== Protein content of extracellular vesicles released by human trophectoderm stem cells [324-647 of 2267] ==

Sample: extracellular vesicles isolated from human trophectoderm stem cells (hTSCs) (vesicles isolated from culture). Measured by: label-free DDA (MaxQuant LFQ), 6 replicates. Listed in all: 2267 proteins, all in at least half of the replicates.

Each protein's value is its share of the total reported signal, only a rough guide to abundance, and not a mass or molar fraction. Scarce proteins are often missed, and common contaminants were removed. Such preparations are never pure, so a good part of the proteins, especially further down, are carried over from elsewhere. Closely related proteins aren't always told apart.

GARS1 (Glycine--tRNA ligase) [P41250]: 0.048%; CSE1L (Exportin-2) [P55060]: 0.048%; RCN1 (Reticulocalbin-1) [Q15293]: 0.048%; TUBB3 (Tubulin beta-3 chain) [Q13509]: 0.048%; IL6ST (Interleukin-6 receptor subunit beta) [P40189]: 0.048%; TPM3 (Tropomyosin alpha-3 chain) [A0A087WWU8]: 0.047%; RAB13 (Ras-related protein Rab-13) [P51153]: 0.047%; ATP1B1 (Sodium/potassium-transporting ATPase subunit beta-1) [P05026]: 0.047%; RHOG (Rho-related GTP-binding protein RhoG) [P84095]: 0.047%; SPTAN1 (Spectrin alpha chain, non-erythrocytic 1) [A0A0D9SF54]: 0.047%; RAB2A (Ras-related protein Rab-2A) [P61019]: 0.047%; STAT1 (Signal transducer and activator of transcription 1-alpha/beta) [P42224]: 0.046%; SERPINB6 (Serpin B6) [P35237]: 0.046%; CBR1 (Carbonyl reductase [NADPH] 1) [P16152]: 0.046%; NCKAP1 (Nck-associated protein 1) [Q9Y2A7]: 0.046%; CAND1 (Cullin-associated NEDD8-dissociated protein 1) [Q86VP6]: 0.046%.
SLC2A3 (Solute carrier family 2, facilitated glucose transporter member 3) [P11169]: 0.046%; RPS14 (Small ribosomal subunit protein uS11) [P62263]: 0.046%; FLOT1 (Flotillin-1) [O75955]: 0.046%; GFPT1 (Glutamine--fructose-6-phosphate aminotransferase [isomerizing] 1) [Q06210]: 0.045%; ADAMTS1 (A disintegrin and metalloproteinase with thrombospondin motifs 1) [Q9UHI8]: 0.045%; RAB34 (Ras-related protein Rab-34) [Q9BZG1]: 0.045%; GSTO1 (Glutathione S-transferase omega-1) [P78417]: 0.045%; CAPNS1 (Calpain small subunit 1) [P04632]: 0.045%; SCRIB (Protein scribble homolog) [Q14160]: 0.045%; ASPH (Aspartyl/asparaginyl beta-hydroxylase) [Q12797]: 0.045%; MARCKSL1 (MARCKS-related protein) [P49006]: 0.045%; GDI1 (Rab GDP dissociation inhibitor alpha) [P31150]: 0.044%; DCTN1 (Dynactin subunit 1) [Q14203]: 0.044%; RPS6 (Small ribosomal subunit protein eS6) [P62753]: 0.043%; MIF (Macrophage migration inhibitory factor) [P14174]: 0.043%; KIF5B (Kinesin-1 heavy chain) [P33176]: 0.043%.
STIP1 (Stress-induced-phosphoprotein 1) [P31948]: 0.043%; CAVIN1 (Caveolae-associated protein 1) [Q6NZI2]: 0.043%; RPL3 (Large ribosomal subunit protein uL3) [P39023]: 0.043%; LYN (Tyrosine-protein kinase Lyn) [P07948]: 0.043%; ERBIN (Erbin) [Q96RT1]: 0.043%; RPL6 (Large ribosomal subunit protein eL6) [Q02878]: 0.043%; SLC16A3 (Monocarboxylate transporter 4) [O15427]: 0.042%; GPRC5A (Retinoic acid-induced protein 3) [Q8NFJ5]: 0.042%; DPYSL3 (Dihydropyrimidinase-related protein 3) [Q14195]: 0.042%; P4HA1 (Prolyl 4-hydroxylase subunit alpha-1) [P13674]: 0.042%; NECTIN2 (Nectin-2) [Q92692]: 0.042%; NIBAN1 (Protein Niban 1) [Q9BZQ8]: 0.042%; RPL10A (Large ribosomal subunit protein uL1) [P62906]: 0.041%; RPL18 (Large ribosomal subunit protein eL18) [Q07020]: 0.041%; RPL9 (Large ribosomal subunit protein uL6) [P32969]: 0.041%; MPZL1 (Myelin protein zero-like protein 1) [O95297]: 0.041%.
MEAK7 (MTOR-associated protein MEAK7) [Q6P9B6]: 0.041%; DIP2B (Disco-interacting protein 2 homolog B) [Q9P265]: 0.04%; EIF3A (Eukaryotic translation initiation factor 3 subunit A) [Q14152]: 0.04%; NCSTN (Nicastrin) [Q92542]: 0.04%; CAPN1 (Calpain-1 catalytic subunit) [P07384]: 0.04%; PAK2 (Serine/threonine-protein kinase PAK 2) [Q13177]: 0.039%; ICAM1 (Intercellular adhesion molecule 1) [P05362]: 0.039%; CDH13 (Cadherin-13) [P55290]: 0.039%; RAN (GTP-binding nuclear protein Ran) [P62826]: 0.039%; RPS16 (Small ribosomal subunit protein uS9) [P62249]: 0.039%; NAP1L1 (Nucleosome assembly protein 1-like 1) [P55209]: 0.039%; HSPH1 (Heat shock protein 105 kDa) [Q92598]: 0.039%; PYGB (Glycogen phosphorylase, brain form) [P11216]: 0.039%; ZDHHC5 (Palmitoyltransferase ZDHHC5) [Q9C0B5]: 0.038%; ARPC2 (Actin-related protein 2/3 complex subunit 2) [O15144]: 0.038%; RAI14 (Ankycorbin) [Q9P0K7]: 0.038%.
PDGFRA (Platelet-derived growth factor receptor alpha) [P16234]: 0.038%; ANO6 (Anoctamin-6) [Q4KMQ2]: 0.038%; ILK (Scaffold protein ILK) [Q13418]: 0.038%; SYNCRIP (Heterogeneous nuclear ribonucleoprotein Q) [O60506]: 0.038%; HYOU1 (Hypoxia up-regulated protein 1) [Q9Y4L1]: 0.038%; CEMIP2 (Cell surface hyaluronidase CEMIP2) [Q9UHN6]: 0.038%; HSPE1 (10 kDa heat shock protein, mitochondrial) [P61604]: 0.037%; RAB8A (Ras-related protein Rab-8A) [P61006]: 0.037%; RAB23 (Ras-related protein Rab-23) [Q9ULC3]: 0.037%; RPL17 (Large ribosomal subunit protein uL22) [P18621]: 0.037%; USP5 (Ubiquitin carboxyl-terminal hydrolase 5) [P45974]: 0.037%; IPO5 (Importin-5) [O00410]: 0.037%; PSMA7 (Proteasome subunit alpha type-7) [O14818]: 0.037%; APMAP (Adipocyte plasma membrane-associated protein) [Q9HDC9]: 0.036%; SLC25A6 (ADP/ATP translocase 3) [P12236]: 0.036%; CAD (Multifunctional protein CAD) [P27708]: 0.036%.
CALD1 (Caldesmon) [Q05682]: 0.036%; PARK7 (Parkinson disease protein 7) [Q99497]: 0.036%; LLGL1 (Lethal(2) giant larvae protein homolog 1) [Q15334]: 0.036%; PFKL (ATP-dependent 6-phosphofructokinase, liver type) [P17858]: 0.036%; KRT18 (Keratin, type I cytoskeletal 18) [P05783]: 0.036%; ABCG2 (Broad substrate specificity ATP-binding cassette transporter ABCG2) [Q9UNQ0]: 0.036%; ENG (Endoglin) [P17813]: 0.035%; ESYT1 (Extended synaptotagmin-1) [Q9BSJ8]: 0.035%; LRP1 (Prolow-density lipoprotein receptor-related protein 1) [Q07954]: 0.035%; RPL11 (Large ribosomal subunit protein uL5) [P62913]: 0.035%; TARS1 (Threonine--tRNA ligase 1, cytoplasmic) [P26639]: 0.035%; RPL12 (Large ribosomal subunit protein uL11) [P30050]: 0.035%; DCTN2 (Dynactin subunit 2) [Q13561]: 0.035%; AARS1 (Alanine--tRNA ligase, cytoplasmic) [P49588]: 0.035%; VPS35 (Vacuolar protein sorting-associated protein 35) [Q96QK1]: 0.035%; ADAM10 (Disintegrin and metalloproteinase domain-containing protein 10) [O14672]: 0.035%.
TNFRSF10B (Tumor necrosis factor receptor superfamily member 10B) [O14763]: 0.035%; IARS1 (Isoleucine--tRNA ligase, cytoplasmic) [P41252]: 0.035%; MAP1B (Microtubule-associated protein 1B) [P46821]: 0.035%; SEPTIN11 (Septin-11) [Q9NVA2]: 0.034%; RPS13 (Small ribosomal subunit protein uS15) [P62277]: 0.034%; LMAN1 (Protein ERGIC-53) [P49257]: 0.034%; RPL27 (Large ribosomal subunit protein eL27) [P61353]: 0.034%; CD63 (CD63 antigen) [P08962]: 0.034%; PVR (Poliovirus receptor) [P15151]: 0.034%; SLC44A2 (Choline transporter-like protein 2) [Q8IWA5]: 0.034%; COPB1 (Coatomer subunit beta) [P53618]: 0.034%; CCN1 (CCN family member 1) [O00622]: 0.034%; IMPDH2 (Inosine-5'-monophosphate dehydrogenase 2) [P12268]: 0.034%; FKBP1A (Peptidyl-prolyl cis-trans isomerase FKBP1A) [P62942]: 0.033%; RPS25 (Small ribosomal subunit protein eS25) [P62851]: 0.033%; RPS18 (Small ribosomal subunit protein uS13) [P62269]: 0.033%.
PSMA5 (Proteasome subunit alpha type-5) [P28066]: 0.033%; RARS1 (Arginine--tRNA ligase, cytoplasmic) [P54136]: 0.033%; RPS17 (Small ribosomal subunit protein eS17) [P08708]: 0.033%; PA2G4 (Proliferation-associated protein 2G4) [Q9UQ80]: 0.033%; PHB2 (Prohibitin-2) [Q99623]: 0.033%; RPS24 (Small ribosomal subunit protein eS24) [P62847]: 0.033%; ANXA4 (Annexin A4) [P09525]: 0.032%; SEPTIN9 (Septin-9) [Q9UHD8]: 0.032%; GSR (Glutathione reductase, mitochondrial) [P00390]: 0.032%; SQOR (Sulfide:quinone oxidoreductase, mitochondrial) [Q9Y6N5]: 0.032%; PAICS (Bifunctional phosphoribosylaminoimidazole carboxylase/phosphoribosylaminoimidazole succinocarboxamide synthetase) [P22234]: 0.032%; RUVBL1 (RuvB-like 1) [Q9Y265]: 0.032%; MTHFD1 (C-1-tetrahydrofolate synthase, cytoplasmic) [P11586]: 0.032%; RAB1A (Ras-related protein Rab-1A) [P62820]: 0.032%; IGSF8 (Immunoglobulin superfamily member 8) [Q969P0]: 0.032%; CNDP2 (Cytosolic non-specific dipeptidase) [Q96KP4]: 0.032%.
NCL (Nucleolin) [P19338]: 0.032%; GCN1 (Stalled ribosome sensor GCN1) [Q92616]: 0.031%; RPS7 (Small ribosomal subunit protein eS7) [P62081]: 0.031%; APRT (Adenine phosphoribosyltransferase) [P07741]: 0.031%; NNMT (Nicotinamide N-methyltransferase) [P40261]: 0.031%; CDH2 (Cadherin-2) [P19022]: 0.031%; DBN1 (Drebrin) [Q16643]: 0.031%; LASP1 (LIM and SH3 domain protein 1) [Q14847]: 0.031%; EEF1B2 (Elongation factor 1-beta) [P24534]: 0.031%; PARP4 (Protein mono-ADP-ribosyltransferase PARP4) [Q9UKK3]: 0.031%; AHCY (Adenosylhomocysteinase) [P23526]: 0.031%; FAT1 (Protocadherin Fat 1) [Q14517]: 0.03%; MXRA5 (Matrix-remodeling-associated protein 5) [Q9NR99]: 0.03%; CSTB (Cystatin-B) [P04080]: 0.03%; FRMD6 (FERM domain-containing protein 6) [Q96NE9]: 0.03%; DDOST (Dolichyl-diphosphooligosaccharide--protein glycosyltransferase 48 kDa subunit) [P39656]: 0.03%.
PRDX4 (Peroxiredoxin-4) [Q13162]: 0.03%; PSMD2 (26S proteasome non-ATPase regulatory subunit 2) [Q13200]: 0.03%; VAT1L (Synaptic vesicle membrane protein VAT-1 homolog-like) [Q9HCJ6]: 0.03%; IGFBP7 (Insulin-like growth factor-binding protein 7) [Q16270]: 0.03%; DCBLD2 (Discoidin, CUB and LCCL domain-containing protein 2) [Q96PD2]: 0.03%; EHD3 (EH domain-containing protein 3) [Q9NZN3]: 0.03%; ACAT2 (Acetyl-CoA acetyltransferase, cytosolic) [Q9BWD1]: 0.03%; RPS15A (Small ribosomal subunit protein uS8) [P62244]: 0.029%; DDX3X (ATP-dependent RNA helicase DDX3X) [O00571]: 0.029%; PDE5A (cGMP-specific 3',5'-cyclic phosphodiesterase) [O76074]: 0.029%; ITGA4 (Integrin alpha-4) [P13612]: 0.029%; TJP1 (Tight junction protein 1) [Q07157]: 0.029%; CPNE3 (Copine-3) [O75131]: 0.029%; UGP2 (UTP--glucose-1-phosphate uridylyltransferase) [Q16851]: 0.029%; S100A13 (Protein S100-A13) [Q99584]: 0.029%; CD109 (CD109 antigen) [Q6YHK3]: 0.029%.
RPL5 (Large ribosomal subunit protein uL18) [P46777]: 0.029%; RAB10 (Ras-related protein Rab-10) [P61026]: 0.029%; STRAP (Serine-threonine kinase receptor-associated protein) [Q9Y3F4]: 0.029%; GLUD1/GLUD2 (Glutamate dehydrogenase 1, mitochondrial) [P00367]: 0.029%; PSMA6 (Proteasome subunit alpha type-6) [P60900]: 0.029%; NECTIN3 (Nectin-3) [Q9NQS3]: 0.029%; CHP1 (Calcineurin B homologous protein 1) [Q99653]: 0.029%; SEPTIN7 (Septin-7) [Q16181]: 0.029%; RPL15 (Large ribosomal subunit protein eL15) [P61313]: 0.029%; PRDX5 (Peroxiredoxin-5, mitochondrial) [P30044]: 0.029%; HLA-C (HLA class I histocompatibility antigen, C alpha chain) [P10321]: 0.029%; LIN7C (Protein lin-7 homolog C) [Q9NUP9]: 0.029%; SOD2 (Superoxide dismutase [Mn], mitochondrial) [P04179]: 0.028%; TXNIP (Thioredoxin-interacting protein) [Q9H3M7]: 0.028%; HSPG2 (Basement membrane-specific heparan sulfate proteoglycan core protein) [P98160]: 0.028%; ARPC5 (Actin-related protein 2/3 complex subunit 5) [O15511]: 0.028%.
EEF1D (Elongation factor 1-delta) [P29692]: 0.028%; SLC7A2 (Cationic amino acid transporter 2) [P52569]: 0.028%; PDCD10 (Programmed cell death protein 10) [Q9BUL8]: 0.028%; COL5A1 (Collagen alpha-1(V) chain) [P20908]: 0.028%; STXBP1 (Syntaxin-binding protein 1) [P61764]: 0.028%; EPRS1 (Bifunctional glutamate/proline--tRNA ligase) [P07814]: 0.028%; FDPS (Farnesyl pyrophosphate synthase) [P14324]: 0.027%; COPB2 (Coatomer subunit beta') [P35606]: 0.027%; ACOT7 (Cytosolic acyl coenzyme A thioester hydrolase) [O00154]: 0.027%; YES1 (Tyrosine-protein kinase Yes) [P07947]: 0.027%; ARPC1A (Uncharacterized protein) [E9PF58]: 0.027%; PSMC2 (26S proteasome regulatory subunit 7) [P35998]: 0.027%; HDLBP (Vigilin) [Q00341]: 0.027%; JAK1 (Tyrosine-protein kinase JAK1) [P23458]: 0.027%; SLC4A7 (Sodium bicarbonate cotransporter 3) [Q9Y6M7]: 0.027%; DARS1 (Aspartate--tRNA ligase, cytoplasmic) [P14868]: 0.027%.
RPL13 (Large ribosomal subunit protein eL13) [P26373]: 0.027%; PHB1 (Prohibitin 1) [P35232]: 0.027%; DYNC1I2 (Cytoplasmic dynein 1 intermediate chain 2) [Q13409]: 0.027%; PLOD1 (Procollagen-lysine,2-oxoglutarate 5-dioxygenase 1) [Q02809]: 0.026%; FLOT2 (Flotillin-2) [Q14254]: 0.026%; NARS1 (Asparagine--tRNA ligase, cytoplasmic) [O43776]: 0.026%; HPCAL1 (Hippocalcin-like protein 1) [P37235]: 0.026%; CFL2 (Cofilin-2) [Q9Y281]: 0.026%; TNS3 (Tensin-3) [Q68CZ2]: 0.026%; SERPINE2 (Glia-derived nexin) [P07093]: 0.026%; CDH11 (Cadherin-11) [P55287]: 0.026%; RAB27B (Ras-related protein Rab-27B) [O00194]: 0.026%; NACA (Nascent polypeptide-associated complex subunit alpha) [Q13765]: 0.025%; RAB35 (Ras-related protein Rab-35) [Q15286]: 0.025%; AKR1B1 (Aldo-keto reductase family 1 member B1) [P15121]: 0.025%; PITPNB (Phosphatidylinositol transfer protein beta isoform) [P48739]: 0.025%.
YBX1 (Y-box-binding protein 1) [P67809]: 0.025%; CAB39 (Calcium-binding protein 39) [Q9Y376]: 0.025%; SLC39A14 (Metal cation symporter ZIP14) [Q15043]: 0.025%; GNAI1 (Guanine nucleotide-binding protein G(i) subunit alpha-1) [P63096]: 0.025%; PCBP2 (Poly(rC)-binding protein 2) [Q15366]: 0.025%; CD82 (CD82 antigen) [P27701]: 0.025%; PRKCSH (Glucosidase 2 subunit beta) [P14314]: 0.024%; GART (Trifunctional purine biosynthetic protein adenosine-3) [P22102]: 0.024%; MOB1A (MOB kinase activator 1A) [Q9H8S9]: 0.024%; EIF4G1 (Eukaryotic translation initiation factor 4 gamma 1) [E9PGM1]: 0.024%; SURF4 (Surfeit locus protein 4) [O15260]: 0.024%; PPP1CA (Serine/threonine-protein phosphatase PP1-alpha catalytic subunit) [P62136]: 0.024%; LAP3 (Cytosol aminopeptidase) [P28838]: 0.024%; RUVBL2 (RuvB-like 2) [Q9Y230]: 0.024%; RPL21 (Large ribosomal subunit protein eL21) [P46778]: 0.024%; TYK2 (Non-receptor tyrosine-protein kinase TYK2) [P29597]: 0.024%.
PSMC3 (26S proteasome regulatory subunit 6A) [R4GNH3]: 0.024%; PSMD1 (26S proteasome non-ATPase regulatory subunit 1) [Q99460]: 0.024%; PLCB3 (1-phosphatidylinositol 4,5-bisphosphate phosphodiesterase beta-3) [Q01970]: 0.024%; RPL27A (Large ribosomal subunit protein uL15) [P46776]: 0.024%; RAP2C (Ras-related protein Rap-2c) [Q9Y3L5]: 0.024%; PRDX2 (Peroxiredoxin-2) [P32119]: 0.024%; CD99 (CD99 antigen) [P14209]: 0.024%; TWF2 (Twinfilin-2) [Q6IBS0]: 0.024%; FAM171A1 (Protein FAM171A1) [Q5VUB5]: 0.024%; TIMP3 (Metalloproteinase inhibitor 3) [P35625]: 0.024%; AIDA (Axin interactor, dorsalization-associated protein) [Q96BJ3]: 0.024%; IPO7 (Importin-7) [O95373]: 0.024%; UGGT1 (UDP-glucose:glycoprotein glucosyltransferase 1) [Q9NYU2]: 0.024%; NCS1 (Neuronal calcium sensor 1) [P62166]: 0.024%; EIF2S3/EIF2S3B (Eukaryotic translation initiation factor 2 subunit 3) [P41091]: 0.024%; NAPA (Alpha-soluble NSF attachment protein) [P54920]: 0.024%.
RPL24 (Large ribosomal subunit protein eL24) [P83731]: 0.023%; TPM4 (Tropomyosin alpha-4 chain) [P67936]: 0.023%; SEC23A (Protein transport protein Sec23A) [Q15436]: 0.023%; RTCB (RNA-splicing ligase RtcB homolog) [Q9Y3I0]: 0.023%; LTA4H (Leukotriene A-4 hydrolase) [P09960]: 0.023%; AP2M1 (AP-2 complex subunit mu) [Q96CW1]: 0.023%; PAPSS2 (Bifunctional 3'-phosphoadenosine 5'-phosphosulfate synthase 2) [O95340]: 0.023%; SARS1 (Serine--tRNA ligase, cytoplasmic) [P49591]: 0.023%; PSMC5 (26S proteasome regulatory subunit 8) [P62195]: 0.023%; PSMD3 (26S proteasome non-ATPase regulatory subunit 3) [O43242]: 0.023%; SLC9A1 (Sodium/hydrogen exchanger 1) [P19634]: 0.023%; EIF3L (Eukaryotic translation initiation factor 3 subunit L) [Q9Y262]: 0.023%; G3BP1 (Ras GTPase-activating protein-binding protein 1) [Q13283]: 0.023%; TMBIM1 (Protein lifeguard 3) [Q969X1]: 0.023%; IFITM3 (Interferon-induced transmembrane protein 3) [E9PS44]: 0.023%; PSMA1 (Proteasome subunit alpha type-1) [P25786]: 0.023%.
ESD (S-formylglutathione hydrolase) [P10768]: 0.023%; PANX1 (Pannexin-1) [Q96RD7]: 0.022%; TUFM (Elongation factor Tu, mitochondrial) [P49411]: 0.022%; PTGR1 (Prostaglandin reductase 1) [Q14914]: 0.022%; CSRP1 (Cysteine and glycine-rich protein 1) [P21291]: 0.022%; RP2 (Protein XRP2) [O75695]: 0.022%; FKBP10 (Peptidyl-prolyl cis-trans isomerase FKBP10) [Q96AY3]: 0.022%; EIF6 (Eukaryotic translation initiation factor 6) [P56537]: 0.022%; RPL36 (Large ribosomal subunit protein eL36) [Q9Y3U8]: 0.022%; RPL10 (Large ribosomal subunit protein uL16) [P27635]: 0.022%; EIF3B (Eukaryotic translation initiation factor 3 subunit B) [P55884]: 0.022%; TSPAN9 (Tetraspanin-9) [O75954]: 0.022%; PYGL (Glycogen phosphorylase, liver form) [P06737]: 0.022%; TALDO1 (Transaldolase) [P37837]: 0.022%; COPG1 (Coatomer subunit gamma-1) [Q9Y678]: 0.022%; PHGDH (D-3-phosphoglycerate dehydrogenase) [O43175]: 0.022%.
ERO1A (ERO1-like protein alpha) [Q96HE7]: 0.022%; VAMP2 (Vesicle-associated membrane protein 2) [P63027]: 0.022%; UTRN (Utrophin) [P46939]: 0.021%; YKT6 (Synaptobrevin homolog YKT6) [O15498]: 0.021%; COTL1 (Coactosin-like protein) [Q14019]: 0.021%; UBR4 (E3 ubiquitin-protein ligase UBR4) [Q5T4S7]: 0.021%; STK24 (Serine/threonine-protein kinase 24) [Q9Y6E0]: 0.021%; ATL3 (Atlastin-3) [Q6DD88]: 0.021%; PTPRK (Receptor-type tyrosine-protein phosphatase kappa) [Q15262]: 0.021%; PAFAH1B1 (Platelet-activating factor acetylhydrolase IB subunit beta) [P43034]: 0.021%; STEAP3 (Metalloreductase STEAP3) [Q658P3]: 0.021%; LAMC1 (Laminin subunit gamma-1) [P11047]: 0.021%; CTTN (Src substrate cortactin) [Q14247]: 0.021%; GLRX3 (Glutaredoxin-3) [O76003]: 0.021%; HEG1 (Protein HEG homolog 1) [Q9ULI3]: 0.021%; PDCD6 (Programmed cell death protein 6) [O75340]: 0.021%.
STX4 (Syntaxin-4) [Q12846]: 0.021%; HADHA (Trifunctional enzyme subunit alpha, mitochondrial) [P40939]: 0.021%; TMED9 (Transmembrane emp24 domain-containing protein 9) [Q9BVK6]: 0.021%; GOT1 (Aspartate aminotransferase, cytoplasmic) [P17174]: 0.021%; RND3 (Rho-related GTP-binding protein RhoE) [P61587]: 0.021%; RNH1 (Ribonuclease inhibitor) [P13489]: 0.021%; ADGRE5 (Adhesion G protein-coupled receptor E5) [P48960]: 0.021%; PSMC4 (26S proteasome regulatory subunit 6B) [P43686]: 0.021%; SSR4 (Translocon-associated protein subunit delta) [P51571]: 0.021%; RANBP1 (Ran-specific GTPase-activating protein) [P43487]: 0.021%; PSMA2 (Proteasome subunit alpha type-2) [P25787]: 0.021%; ZYX (Zyxin) [Q15942]: 0.02%; PSMB1 (Proteasome subunit beta type-1) [P20618]: 0.02%; PGM1 (Phosphoglucomutase-1) [P36871]: 0.02%; PSMC6 (26S proteasome regulatory subunit 10B) [P62333]: 0.02%; MCAM (Cell surface glycoprotein MUC18) [P43121]: 0.02%.
ZC3HAV1 (Zinc finger CCCH-type antiviral protein 1) [Q7Z2W4]: 0.02%; ATP6V1A (V-type proton ATPase catalytic subunit A) [P38606]: 0.02%; COL18A1 (Collagen alpha-1(XVIII) chain) [P39060]: 0.02%; SOD1 (Superoxide dismutase [Cu-Zn]) [P00441]: 0.02%; IGF1R (Insulin-like growth factor 1 receptor) [P08069]: 0.02%; HEBP1 (Heme-binding protein 1) [Q9NRV9]: 0.02%; AP2A2 (AP-2 complex subunit alpha-2) [O94973]: 0.02%; UAP1 (UDP-N-acetylhexosamine pyrophosphorylase) [Q16222]: 0.02%; PI4KA (Phosphatidylinositol 4-kinase alpha) [P42356]: 0.02%; GSTM3 (Glutathione S-transferase Mu 3) [P21266]: 0.02%; CDC37 (Hsp90 co-chaperone Cdc37) [Q16543]: 0.02%; UBE2L3 (Ubiquitin-conjugating enzyme E2 L3) [P68036]: 0.019%; KARS1 (Lysine--tRNA ligase) [Q15046]: 0.019%; PDLIM5 (PDZ and LIM domain protein 5) [Q96HC4]: 0.019%; HNRNPK (Heterogeneous nuclear ribonucleoprotein K) [P61978]: 0.019%; MAPK1 (Mitogen-activated protein kinase 1) [P28482]: 0.019%.
FKBP4 (Peptidyl-prolyl cis-trans isomerase FKBP4) [Q02790]: 0.019%; DDAH1 (N(G),N(G)-dimethylarginine dimethylaminohydrolase 1) [O94760]: 0.019%; ADAM17 (Disintegrin and metalloproteinase domain-containing protein 17) [P78536]: 0.019%; METAP2 (Methionine aminopeptidase 2) [P50579]: 0.019%.